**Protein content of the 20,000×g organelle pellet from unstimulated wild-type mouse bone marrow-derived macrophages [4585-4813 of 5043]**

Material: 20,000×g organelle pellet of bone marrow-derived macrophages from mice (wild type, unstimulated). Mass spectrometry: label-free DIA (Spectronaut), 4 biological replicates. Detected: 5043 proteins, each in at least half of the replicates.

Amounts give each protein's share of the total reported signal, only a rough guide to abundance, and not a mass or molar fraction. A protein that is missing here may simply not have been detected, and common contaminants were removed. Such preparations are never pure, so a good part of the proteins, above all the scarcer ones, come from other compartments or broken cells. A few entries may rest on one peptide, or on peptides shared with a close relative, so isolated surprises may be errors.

| gene | accession | amount (ppm) | detected in | annotated in |
| --- | --- | --- | --- | --- |
| L1cam | P11627 | 5.8 | 4/4 | cell membrane and cell projection |
| Ttyh3 | Q6P5F7 | 5.8 | 4/4 | cell membrane |
| Lzic | Q8K3C3 | 5.8 | 4/4 |  |
| Gnl3 | Q8CI11 | 5.8 | 4/4 | nucleus and nucleolus |
| Fndc3a | Q8BX90 | 5.8 | 4/4 | Golgi |
| Pdcd11 | Q6NS46 | 5.8 | 4/4 | nucleus and nucleolus |
| Clpx | Q9JHS4 | 5.8 | 4/4 | mitochondrion |
| Col7a1 | Q63870 | 5.8 | 4/4 | secreted and extracellular space |
| Ireb2 | Q811J3 | 5.8 | 4/4 | cytoplasm |
| Nudt2 | P56380 | 5.7 | 4/4 |  |
| Elac2 | Q80Y81 | 5.7 | 4/4 | mitochondrion and nucleus |
| Nfx1 | B1AY10 | 5.7 | 4/4 | nucleus |
| Pan3 | Q640Q5 | 5.7 | 4/4 | cytoplasm and p-body |
| Ppp1r10 | Q80W00 | 5.7 | 4/4 | nucleus and chromosome |
| Poldip2 | Q91VA6 | 5.7 | 4/4 | mitochondrion and nucleus |
| Tmed3 | Q78IS1 | 5.7 | 4/4 | endoplasmic reticulum and Golgi |
| Hint2 | Q9D0S9 | 5.7 | 4/4 | mitochondrion |
| Itpkc | Q7TS72 | 5.7 | 4/4 | nucleus and cytoplasm |
| Sfr1 | Q8BP27 | 5.6 | 4/4 | nucleus |
| Exosc2 | Q8VBV3 | 5.6 | 4/4 | cytoplasm and nucleus |
| Tbc1d4 | Q8BYJ6 | 5.6 | 4/4 | cytoplasm |
| Col1a1 | P11087 | 5.6 | 4/4 | secreted and extracellular space |
| Coq3 | Q8BMS4 | 5.6 | 4/4 | mitochondrion |
| Polr2i | P60898 | 5.6 | 4/4 | nucleus and nucleolus |
| Tmem179b | Q9CY24 | 5.6 | 4/4 | membrane |
| Txn2 | P97493 | 5.6 | 4/4 | mitochondrion |
| Nudt9 | Q8BVU5 | 5.6 | 4/4 | mitochondrion |
| Ndufaf2 | Q59J78 | 5.6 | 4/4 | mitochondrion |
| Mrps25 | Q9D125 | 5.6 | 4/4 | mitochondrion |
| Cib1 | Q9Z0F4 | 5.6 | 4/4 | membrane and cell membrane |
| Stk11ip | Q3TAA7 | 5.6 | 4/4 | cytoplasm |
| Atg16l1 | Q8C0J2 | 5.5 | 4/4 | cytoplasm and preautophagosomal structure membrane |
| Itfg1 | Q99KW9 | 5.5 | 4/4 | secreted and membrane |
| Aqr | Q8CFQ3 | 5.5 | 4/4 | nucleus and nucleoplasm |
| Casp6 | O08738 | 5.5 | 4/4 | cytoplasm and nucleus |
| Tbcel | Q8C5W3 | 5.5 | 4/4 | cytoplasm and cytoskeleton |
| Siglec12 | Q91Y57 | 5.5 | 4/4 | membrane |
| Parp3 | Q3ULW8 | 5.5 | 4/4 | nucleus and chromosome |
| Gins3 | Q9CY94 | 5.5 | 4/4 | nucleus and chromosome |
| Tmed1 | Q3V009 | 5.5 | 4/4 | cell membrane and endoplasmic reticulum |
| Spred1 | Q924S8 | 5.5 | 4/4 | cell membrane and membrane |
| Higd1a | Q9JLR9 | 5.5 | 4/4 | mitochondrion |
| Mrpl28 | Q9D1B9 | 5.5 | 4/4 | mitochondrion |
| Bckdha | P50136 | 5.5 | 4/4 | mitochondrion |
| Rnf185 | Q91YT2 | 5.5 | 4/4 | mitochondrion and endoplasmic reticulum |
| Eml3 | Q8VC03 | 5.4 | 4/4 | cytoplasm and cytoskeleton |
| Stk11 | Q9WTK7 | 5.4 | 4/4 | nucleus and cytoplasm |
| Q9CYI0 | Q9CYI0 | 5.4 | 4/4 |  |
| Ppp2cb | P62715 | 5.4 | 4/4 | cytoplasm and nucleus |
| Agtpbp1 | Q641K1 | 5.4 | 4/4 | cytoplasm and cytosol |
| Rmdn3 | Q3UJU9 | 5.4 | 4/4 | mitochondrion and cytoplasm |
| Supv3l1 | Q80YD1 | 5.4 | 4/4 | nucleus and mitochondrion |
| Ddx47 | Q9CWX9 | 5.4 | 4/4 | nucleus and nucleolus |
| Trmt61a | Q80XC2 | 5.4 | 4/4 | nucleus |
| Nectin4 | Q8R007 | 5.3 | 4/4 | cell membrane and cell junction |
| Poldip3 | Q8BG81 | 5.3 | 4/4 | nucleus and cytoplasm |
| Mrpl14 | Q9D1I6 | 5.3 | 4/4 | mitochondrion |
| Slc27a4 | Q91VE0 | 5.3 | 4/4 | endoplasmic reticulum |
| Wdr13 | Q91V09 | 5.3 | 4/4 | nucleus |
| Mis12 | Q9CY25 | 5.3 | 4/4 | chromosome and centromere |
| Timm10b | Q9WV96 | 5.3 | 4/4 | mitochondrion |
| Itgb7 | P26011 | 5.3 | 4/4 | cell membrane |
| Speg | Q62407 | 5.3 | 4/4 | nucleus |
| Mrps2 | Q924T2 | 5.3 | 4/4 | mitochondrion |
| Ndufv3 | Q8BK30 | 5.2 | 4/4 | mitochondrion |
| Zc3h18 | Q0P678 | 5.2 | 4/4 | nucleus |
| Exosc8 | Q9D753 | 5.2 | 4/4 | cytoplasm and nucleus |
| Lonp2 | Q9DBN5 | 5.2 | 3/4 | peroxisome |
| Camlg | P49070 | 5.2 | 4/4 | endoplasmic reticulum |
| Sowahc | Q8C0J6 | 5.2 | 4/4 |  |
| Lrrc41 | Q8K1C9 | 5.2 | 4/4 |  |
| Nop9 | Q8BMC4 | 5.1 | 4/4 |  |
| Gtf2h2 | Q9JIB4 | 5.1 | 4/4 | nucleus |
| Gramd4 | Q8CB44 | 5.1 | 4/4 | mitochondrion and endoplasmic reticulum |
| Stard5 | Q9EPQ7 | 5.1 | 4/4 |  |
| Gnpnat1 | Q9JK38 | 5.1 | 4/4 | Golgi and endosome membrane |
| Jup | Q02257 | 5.1 | 4/4 | cell junction and adherens junction |
| Cfdp1 | O88271 | 5.1 | 4/4 | chromosome and centromere |
| Ap4m1 | Q9JKC7 | 5.1 | 4/4 | Golgi and early endosome |
| Il17ra | Q60943 | 5.1 | 4/4 | cell membrane |
| Cyp4v2 | Q9DBW0 | 5.1 | 4/4 | endoplasmic reticulum |
| Depdc1b | Q8BH88 | 5.1 | 4/4 |  |
| Pc | Q05920 | 5.1 | 4/4 | mitochondrion |
| Srrm1 | Q52KI8 | 5.1 | 4/4 | nucleus |
| Rbm17 | Q8JZX4 | 5 | 4/4 | nucleus |
| Dop1a | Q8BL99 | 5 | 4/4 | Golgi |
| Yif1a | Q91XB7 | 5 | 4/4 | endoplasmic reticulum and Golgi |
| Ubp1 | Q811S7 | 5 | 4/4 | nucleus |
| Lrrc14 | Q8VC16 | 5 | 4/4 | cytoplasm |
| Haus3 | Q8QZX2 | 5 | 4/4 | cytoplasm and cytoskeleton |
| Plpp1 | Q61469 | 5 | 4/4 | cell membrane and apical cell membrane |
| Utp3 | Q9JI13 | 4.9 | 4/4 | nucleus and nucleolus |
| Dctn6 | Q9WUB4 | 4.9 | 4/4 | cytoplasm and cytoskeleton |
| Pbxip1 | Q3TVI8 | 4.9 | 4/4 | cytoplasm and cytoskeleton |
| Acat2 | Q8CAY6 | 4.9 | 4/4 | cytoplasm and cytosol |
| Psmg4 | P0C7N9 | 4.8 | 4/4 |  |
| Manbal | Q9D8X0 | 4.8 | 4/4 | membrane |
| Sh3bgrl2 | Q8BG73 | 4.8 | 4/4 | nucleus |
| Synj2 | Q9D2G5 | 4.8 | 4/4 | cytoplasm and cell membrane |
| Ccna2 | P51943 | 4.8 | 4/4 | nucleus and cytoplasm |
| Fcgrt | Q61559 | 4.8 | 4/4 | cell membrane and endosome membrane |
| Mrpl15 | Q9CPR5 | 4.8 | 4/4 | mitochondrion |
| Poglut1 | Q8BYB9 | 4.8 | 4/4 | endoplasmic reticulum |
| Gar1 | Q9CY66 | 4.8 | 4/4 | nucleus and nucleolus |
| Palm | Q9Z0P4 | 4.8 | 4/4 | cell membrane and cell projection |
| Elovl1 | Q9JLJ5 | 4.8 | 4/4 | endoplasmic reticulum |
| Abl2 | Q4JIM5 | 4.8 | 4/4 | cytoplasm and cytoskeleton |
| Lpar6 | Q8BMC0 | 4.8 | 4/4 | cell membrane |
| Mrps9 | Q9D7N3 | 4.8 | 4/4 | mitochondrion |
| Tbc1d24 | Q3UUG6 | 4.7 | 4/4 | cell membrane and cytoplasm |
| Pisd | Q8BSF4 | 4.7 | 4/4 | mitochondrion and cytoplasm |
| Gatad2a | Q8CHY6 | 4.7 | 4/4 | nucleus and chromosome |
| Mrpl44 | Q9CY73 | 4.7 | 4/4 | mitochondrion |
| Creld1 | Q91XD7 | 4.7 | 3/4 | membrane |
| Padi2 | Q08642 | 4.7 | 4/4 | cytoplasm |
| Exosc10 | P56960 | 4.7 | 4/4 | cytoplasm and nucleus |
| Setd1a | E9PYH6 | 4.6 | 4/4 | nucleus and chromosome |
| Ccl5 | P30882 | 4.6 | 4/4 | secreted |
| Sik2 | Q8CFH6 | 4.6 | 4/4 | cytoplasm |
| Pwp1 | Q99LL5 | 4.6 | 4/4 | nucleus and nucleolus |
| Slmap | Q3URD3 | 4.6 | 4/4 | cell membrane and sarcolemma |
| Dtd1 | Q9DD18 | 4.6 | 4/4 | nucleus and cytoplasm |
| Cpsf4 | Q8BQZ5 | 4.6 | 4/4 | nucleus |
| Hars2 | Q99KK9 | 4.6 | 4/4 | mitochondrion |
| Fam114a1 | Q9D281 | 4.6 | 4/4 | cytoplasm |
| Kgd4 | Q9CQX8 | 4.6 | 4/4 | mitochondrion |
| Map3k4 | O08648 | 4.6 | 4/4 | cytoplasm and perinuclear region |
| Sin3a | Q60520 | 4.6 | 4/4 | nucleus and nucleolus |
| Ccr5 | P51682 | 4.6 | 4/4 | cell membrane |
| Cbr4 | Q91VT4 | 4.5 | 4/4 | mitochondrion |
| Clec7a | Q6QLQ4 | 4.5 | 4/4 | cell membrane |
| Map4k2 | Q61161 | 4.5 | 4/4 | cytoplasm and basolateral cell membrane |
| Ifrd1 | P19182 | 4.5 | 4/4 |  |
| Mix23 | Q8R3Q6 | 4.5 | 4/4 |  |
| Rptor | Q8K4Q0 | 4.5 | 4/4 | cytoplasm and lysosome |
| Taok2 | Q6ZQ29 | 4.5 | 4/4 | cytoplasmic vesicle membrane and cytoplasm |
| Eed | Q921E6 | 4.5 | 4/4 | nucleus and chromosome |
| Phlda1 | Q62392 | 4.5 | 4/4 | cytoplasm and cytoplasmic vesicle |
| Incenp | Q9WU62 | 4.5 | 4/4 | chromosome and centromere |
| Ccar1 | Q8CH18 | 4.4 | 4/4 | cytoplasm and perinuclear region |
| Lyst | P97412 | 4.4 | 4/4 | cytoplasm |
| Thoc5 | Q8BKT7 | 4.4 | 3/4 | nucleus and cytoplasm |
| Mrps35 | Q8BJZ4 | 4.4 | 4/4 | mitochondrion |
| Kcnj2/Kcnj12 | P35561 | 4.4 | 4/4 | cell membrane and sarcolemma |
| Stard3 | Q61542 | 4.4 | 4/4 | late endosome membrane |
| Scoc | Q78YZ6 | 4.4 | 4/4 | Golgi and cytoplasm |
| Uqcc5 | Q8C1Q6 | 4.4 | 4/4 | mitochondrion |
| Slc12a2 | P55012 | 4.4 | 4/4 | basolateral cell membrane |
| Nae1 | Q8VBW6 | 4.4 | 4/4 | cell membrane |
| mt-Co3 | P00416 | 4.4 | 4/4 | mitochondrion |
| Med11 | Q9D8C6 | 4.3 | 4/4 | nucleus |
| Mon1a | Q6PDG8 | 4.3 | 4/4 |  |
| Helz | Q6DFV5 | 4.3 | 4/4 | nucleus |
| Traf6 | P70196 | 4.3 | 4/4 | cytoplasm and cell cortex |
| Camsap2 | Q8C1B1 | 4.3 | 4/4 | cytoplasm and cytoskeleton |
| Ppp4r3a | Q6P2K6 | 4.3 | 4/4 | cytoplasm and cytoskeleton |
| Fgd6 | Q69ZL1 | 4.3 | 4/4 | cytoplasm and cytoskeleton |
| Sap30bp | Q02614 | 4.2 | 4/4 | nucleus |
| Myo7a | P97479 | 4.2 | 4/4 | cytoplasm and cell cortex |
| Rbm15 | Q0VBL3 | 4.2 | 4/4 | nucleus and nucleoplasm |
| Ankrd49 | Q8VE42 | 4.2 | 4/4 | nucleus |
| S100a1 | P56565 | 4.2 | 4/4 | cytoplasm and sarcoplasmic reticulum |
| Eif2d | Q61211 | 4.2 | 4/4 | cytoplasm |
| Ctbs | Q8R242 | 4.2 | 4/4 | lysosome |
| Bcas2 | Q9D287 | 4.2 | 4/4 | nucleus and nucleolus |
| Naa16 | Q9DBB4 | 4.1 | 4/4 |  |
| Smap | Q9R0P4 | 4.1 | 4/4 |  |
| Mmtag2 | Q99LX5 | 4.1 | 4/4 |  |
| Sumf2 | Q8BPG6 | 4.1 | 4/4 | endoplasmic reticulum |
| Nit1 | Q8VDK1 | 4.1 | 4/4 | mitochondrion and cytoplasm |
| Crnkl1 | P63154 | 4.1 | 4/4 | nucleus |
| Cab39l | Q9DB16 | 4.1 | 4/4 |  |
| Rbbp5 | Q8BX09 | 4.1 | 4/4 | nucleus |
| Rbm26 | Q6NZN0 | 4.1 | 4/4 |  |
| Ercc1 | P07903 | 4.1 | 4/4 | nucleus |
| Timeless | Q9R1X4 | 4.1 | 4/4 | nucleus and chromosome |
| Zwint | Q9CQU5 | 4 | 4/4 | nucleus and chromosome |
| Pik3ca | P42337 | 4 | 4/4 |  |
| Paox | Q8C0L6 | 4 | 4/4 | peroxisome and cytoplasm |
| Acad10 | Q8K370 | 4 | 4/4 |  |
| Fip1l1 | Q9D824 | 4 | 4/4 | nucleus |
| Zcchc8 | Q9CYA6 | 4 | 4/4 | nucleus and nucleoplasm |
| Bphl | Q8R164 | 4 | 4/4 | mitochondrion |
| Spns1 | Q8R0G7 | 4 | 4/4 | lysosome |
| Rictor | Q6QI06 | 4 | 4/4 | cell membrane and endoplasmic reticulum |
| Rgl2 | Q61193 | 3.9 | 4/4 |  |
| Slc41a3 | Q921R8 | 3.9 | 4/4 | mitochondrion |
| Nlrx1 | Q3TL44 | 3.9 | 4/4 | mitochondrion |
| B4galt7 | Q8R087 | 3.9 | 4/4 | Golgi |
| Mon1b | Q8BMQ8 | 3.9 | 4/4 |  |
| Mgat5 | Q8R4G6 | 3.9 | 4/4 | Golgi and perikaryon |
| Armcx3 | Q8BHS6 | 3.9 | 4/4 | mitochondrion and cytoplasm |
| Recql5 | Q8VID5 | 3.8 | 4/4 | nucleus and nucleoplasm |
| Mrpl20 | Q9CQL4 | 3.8 | 4/4 | mitochondrion |
| Wls | Q6DID7 | 3.8 | 4/4 | Golgi and cytoplasmic vesicle membrane |
| Scly | Q9JLI6 | 3.8 | 4/4 | cytoplasm and cytosol |
| Pgap1 | Q3UUQ7 | 3.8 | 4/4 | endoplasmic reticulum |
| Crat | P47934 | 3.8 | 4/4 | endoplasmic reticulum and peroxisome |
| Noc2l | Q9WV70 | 3.7 | 4/4 | nucleus and nucleoplasm |
| Sil1 | Q9EPK6 | 3.7 | 4/4 | endoplasmic reticulum |
| Slc38a10 | Q5I012 | 3.7 | 4/4 | membrane |
| Rad50 | P70388 | 3.7 | 4/4 | nucleus and chromosome |
| Paf1 | Q8K2T8 | 3.6 | 4/4 | nucleus |
| Zfpl1 | Q9DB43 | 3.6 | 4/4 | Golgi |
| Cnnm2 | Q3TWN3 | 3.6 | 4/4 | cell membrane |
| Zc3h12c | Q5DTV4 | 3.6 | 4/4 |  |
| Gmpr | Q9DCZ1 | 3.6 | 3/4 |  |
| Dis3l2 | Q8CI75 | 3.5 | 4/4 | cytoplasm and p-body |
| Cdkn2aip | Q8BI72 | 3.5 | 4/4 | nucleus and nucleoplasm |
| Chm | Q9QXG2 | 3.4 | 4/4 | cytoplasm and cytosol |
| Tfip11 | Q9ERA6 | 3.4 | 4/4 | cytoplasm and nucleus |
| Arfrp1 | Q8BXL7 | 3.4 | 4/4 | Golgi |
| Rad9a | Q9Z0F6 | 3.4 | 4/4 | nucleus |
| Mfsd5 | Q921Y4 | 3.4 | 4/4 | cell membrane |
| Pick1 | Q62083 | 3.4 | 4/4 | cytoplasm and perinuclear region |
| Smndc1 | Q8BGT7 | 3.4 | 4/4 | nucleus and cajal body |
| Dusp12 | Q9D0T2 | 3.3 | 4/4 | nucleus and cytoplasm |
| Uhrf1 | Q8VDF2 | 3.3 | 4/4 | nucleus |
| Cdc42bpg | Q80UW5 | 3.3 | 4/4 | cytoplasm |
| Klhl9 | Q6ZPT1 | 3.3 | 4/4 |  |
| Trmt5 | Q9D0C4 | 3.3 | 4/4 | mitochondrion and nucleus |
| Pdpr | Q7TSQ8 | 3.3 | 4/4 | mitochondrion |
| Uaca | Q8CGB3 | 3.2 | 4/4 | nucleus and cytoplasm |
| Abca3 | Q8R420 | 3.2 | 4/4 | endosome and multivesicular body membrane |
| Serinc3 | Q9QZI9 | 3.2 | 4/4 | cell membrane and Golgi |
| Wdr70 | Q3TWF6 | 3.2 | 4/4 |  |
| Fsd1l | Q8BYN5 | 3.2 | 4/4 |  |
| Med23 | Q80YQ2 | 3.1 | 4/4 | nucleus |
| Ptpn22 | P29352 | 3.1 | 4/4 | cytoplasm |